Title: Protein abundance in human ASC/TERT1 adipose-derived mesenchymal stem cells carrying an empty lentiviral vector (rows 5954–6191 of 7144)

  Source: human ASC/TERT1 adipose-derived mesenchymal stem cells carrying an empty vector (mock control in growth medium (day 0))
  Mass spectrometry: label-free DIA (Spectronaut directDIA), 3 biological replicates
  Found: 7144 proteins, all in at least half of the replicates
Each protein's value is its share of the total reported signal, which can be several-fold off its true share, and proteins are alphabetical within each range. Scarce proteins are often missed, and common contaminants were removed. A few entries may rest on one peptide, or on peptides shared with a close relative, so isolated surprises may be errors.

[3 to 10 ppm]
gene,accession
ABL1,P00519
ADCY9,O60503
AMOTL1,Q8IY63
ANAPC5,Q9UJX4
ANGPTL2,Q9UKU9
ANKIB1,Q9P2G1
ANKRD40,Q6AI12
AP4B1,Q9Y6B7
AP5S1,Q9NUS5
APBB2,Q92870
ARID4B,Q4LE39
ATG2A,Q2TAZ0
ATP6AP2,O75787
ATP6V1E2,Q96A05
CAB39L,Q9H9S4
CALCRL,Q16602
CAMLG,P49069
CANT1,Q8WVQ1
CCDC186,Q7Z3E2
CCDC71L,Q8N9Z2
CCNYL1,Q8N7R7
CD68,P34810
CD9,P21926
CDAN1,Q8IWY9
CDC42EP2,O14613
CETN2,P41208
CETN3,O15182
CFAP97,Q9P2B7
CHML,P26374
CHPF,Q8IZ52
CIBAR1,A1XBS5
CISD2,Q8N5K1
CLSTN1,O94985
CNNM3,Q8NE01
COL4A6,Q14031
CPT1B,Q92523
CRYAB,P02511
CTDP1,Q9Y5B0
CTU2,Q2VPK5
CXXC1,Q9P0U4
CYP46A1,Q9Y6A2
DCAF1,Q9Y4B6
DDHD1,Q8NEL9
DENND5A,Q6IQ26
DENND5B,Q6ZUT9
DGKQ,P52824
DHFR2,Q86XF0
DHX32,Q7L7V1
DHX58,Q96C10
DLG5,Q8TDM6
DVL3,Q92997
EAPP,Q56P03
ELF1,P32519
ELOVL5,Q9NYP7
EYA3,Q99504
FARP2,O94887
FBXO9,Q9UK97
FKRP,Q9H9S5
FNIP1,Q8TF40
FZD1,Q9UP38
GBP3,Q9H0R5
GEMIN8,Q9NWZ8
GOLM1,Q8NBJ4
GPC1,P35052
GPCPD1,Q9NPB8
GPR180,Q86V85
GTPBP10,A4D1E9
GTPBP3,Q969Y2
GUF1,Q8N442
GULP1,Q9UBP9
H2AC21,Q8IUE6
HACE1,Q8IYU2
HAUS3,Q68CZ6
HCFC2,Q9Y5Z7
HERC6,Q8IVU3
HGSNAT,Q68CP4
HMGN3,Q15651
HSP90AA2P,Q14568
IFFO1/IFFO2,Q0D2I5
IFI44,Q8TCB0
IFT140,Q96RY7
IFT80,Q9P2H3
IMP4,Q96G21
INTS14,Q96SY0
INTS6,Q9UL03
INTS7,Q9NVH2
IRAK1,P51617
ISCA1,Q9BUE6
ITPKC,Q96DU7
ITPR3,Q14573
ITPRIP,Q8IWB1
KANK1,Q14678
KANSL3,Q9P2N6
KCTD10,Q9H3F6
KCTD21,Q4G0X4
KCTD5,Q9NXV2
KDM6A,O15550
KIF11,P52732
L2HGDH,Q9H9P8
LCP1,P13796
LEO1,Q8WVC0
LGMN,Q99538
LMF1,Q96S06
LMO4,P61968
LOXL4,Q96JB6
LRRC8C,Q8TDW0
LYRM9,A8MSI8
MAFG,O15525
MAGED4,Q96JG8
MAPDA,Q6DHV7
MAPKAP1,Q9BPZ7
MARF1,Q9Y4F3
MAX,P61244
MED11,Q9P086
MED27,Q6P2C8
MED30,Q96HR3
MICAL3,Q7RTP6
MLH1,P40692
MLKL,Q8NB16
MLYCD,O95822
MMADHC,Q9H3L0
MNS1,Q8NEH6
MON1B,Q7L1V2
MRAS,O14807
MSL1,Q68DK7
MT1L,Q93083
MTFMT,Q96DP5
MYO1H,Q8N1T3
MYPN,Q86TC9
NAALADL2,Q58DX5
NAGPA,Q9UK23
NEPRO,Q6NW34
NFIB,O00712
NFYA,P23511
NKTR,P30414
NOM1,Q5C9Z4
NPR3,P17342
NSD3,Q9BZ95
NSL1,Q96IY1
NT5C3A,Q9H0P0
OR52B6,Q8NGF0
PAAT,Q9H8K7
PAN3,Q58A45
PFKFB3,Q16875
PHACTR4,Q8IZ21
PI4K2B,Q8TCG2
PIGN,O95427
PIP4P1,Q86T03
PNPLA2,Q96AD5
POLE3,Q9NRF9
POLE4,Q9NR33
POLR2D,O15514
POLR2E,P19388
POLR3E,Q9NVU0
POP5,Q969H6
POSTN,Q15063
PPCDC,Q96CD2
PPP1R12B,O60237
PRKG1,Q13976
PRUNE2,Q8WUY3
PTRH1,Q86Y79
PXDC1,Q5TGL8
R3HCC1,Q9Y3T6
RALGAPB,Q86X10
RAP2A,P10114
RASSF1,Q9NS23
RBM34,P42696
RBM7,Q9Y580
RBMX2,Q9Y388
RFX5,P48382
RHOQ,P17081
RNF185,Q96GF1
RNF25,Q96BH1
RPL26L1,Q9UNX3
RRAGB,Q5VZM2
SDCCAG8,Q86SQ7
SETD1A,O15047
SETDB1,Q15047
SHOC2,Q9UQ13
SIDT2,Q8NBJ9
SIX5,Q8N196
SLC16A7,O60669
SLC43A1,O75387
SLC43A2,Q8N370
SLMAP,Q14BN4
SMARCD3,Q6STE5
SMIM1,B2RUZ4
SNIP1,Q8TAD8
SPAG1,Q07617
SPATA31D1,Q6ZQQ2
SPEN,Q96T58
SS18L2,Q9UHA2
STK25,O00506
SVEP1,Q4LDE5
SYTL4,Q96C24
TADA1,Q96BN2
TAF6L,Q9Y6J9
TAF9,Q16594
TATDN3,Q17R31
TAX1BP1,Q86VP1
TCEANC2,Q96MN5
TEFM,Q96QE5
TGFBI,Q15582
TMCO1,Q9UM00
TMEM126B,Q8IUX1
TMEM47,Q9BQJ4
TMEM63A,O94886
TNFRSF12A,Q9NP84
TPST1,O60507
TRAPPC5,Q8IUR0
TRGC2/TRGC1,P03986
TRIM24,O15164
TTF2,Q9UNY4
TYK2,P29597
UBL7,Q96S82
UBN1,Q9NPG3
UCK1,Q9HA47
UHMK1,Q8TAS1
UNC50,Q53HI1
UQCR11,O14957
USPL1,Q5W0Q7
VEZF1,Q14119
VPS54,Q9P1Q0
VSTM2L,Q96N03
XPC,Q01831
XPO6,Q96QU8
YBEY,P58557
ZCCHC17,Q9NP64
ZER1,Q7Z7L7
ZFHX4,Q86UP3
ZHX3,Q9H4I2
ZMAT3,Q9HA38
ZMIZ1,Q9ULJ6
ZNF384,Q8TF68
ZNF451,Q9Y4E5
ZNF460,Q14592
ZNF589,Q86UQ0
ZNF800,Q2TB10